Mytilus galloprovincialis GTP-binding nuclear protein (MGAL_10B061230) [A0A140H125]

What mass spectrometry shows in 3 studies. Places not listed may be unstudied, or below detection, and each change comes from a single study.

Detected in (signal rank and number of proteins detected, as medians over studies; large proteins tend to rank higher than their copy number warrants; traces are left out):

gill — no. 640 of 3600 (1 study)
hemocytes — no. 420 of 1100 (1 study)
oocytes — no. 780 of 2700 (1 study)